# CTHT_0060020 (Chromosome disjunction protein 3) in Chaetomium thermophilum [G0SEX3]

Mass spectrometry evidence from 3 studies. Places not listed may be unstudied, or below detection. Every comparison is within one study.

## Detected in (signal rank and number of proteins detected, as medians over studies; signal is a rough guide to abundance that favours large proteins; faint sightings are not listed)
cultured cells	no. 920 of 5000 (1 study)
mycelium	no. 1900 of 3700 (1 study)

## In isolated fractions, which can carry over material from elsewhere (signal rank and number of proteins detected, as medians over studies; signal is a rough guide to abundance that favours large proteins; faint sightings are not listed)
cultured cells, high-molecular-weight SEC fractions	no. 690 of 3000 (1 study)